## MAPK1 Mitogen-activated protein kinase 1 in Bos taurus

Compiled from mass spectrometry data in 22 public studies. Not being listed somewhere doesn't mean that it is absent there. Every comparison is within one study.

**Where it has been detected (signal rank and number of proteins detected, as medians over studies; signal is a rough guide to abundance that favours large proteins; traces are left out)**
- arcuate nucleus: #170 of 4300 (1 study)
- cerebral cortex: #150 of 1200 (1 study)
- anterior pituitary: #520 of 3800 (1 study)
- submandibular gland: #510 of 3100 (1 study)
- rumen epithelium: #530 of 3000 (1 study)
- kidney: #740 of 5200 (1 study)
- vitreous humor: #390 of 1200 (1 study)
- endometrial epithelial cells: #580 of 1700 (1 study)
- granulosa cells: #950 of 4100 (1 study)
- oocytes: #450 of 840 (1 study)
- corpus luteum: #640 of 1700 (1 study)
- milk somatic cells: #650 of 1500 (1 study)
- embryo: #830 of 1700 (1 study)
- testis: #1300 of 4400 (1 study)
- myoblasts: #1600 of 4800 (1 study)
- MDBK cells: #1300 of 3100 (1 study)
- MDBK cells (Bos taurus with Caprine alphaherpesvirus 1): #1400 of 3100 (1 study)
- blastocyst: #1300 of 2200 (2 studies)
- cumulus cells: #1400 of 2100 (1 study)

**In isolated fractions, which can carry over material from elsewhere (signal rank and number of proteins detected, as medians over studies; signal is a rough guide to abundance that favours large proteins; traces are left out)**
- vitreous humor, extracellular vesicles: #120 of 970 (1 study)
- rod outer segments, membranes: #350 of 2900 (1 study)
- ovarian medulla, decellularized extracellular matrix: #650 of 2200 (1 study)

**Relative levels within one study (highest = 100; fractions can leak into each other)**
- ovarian medulla decellularized extracellular matrix 100, oviduct decellularized extracellular matrix 86, ovarian cortex decellularized extracellular matrix 76, endometrium decellularized extracellular matrix 47

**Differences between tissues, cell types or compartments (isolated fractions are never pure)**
- insoluble fraction of lens cortex fiber cells from bovine lenses | outer cortex region 2 vs inner cortex | 1.6× lower (n=4)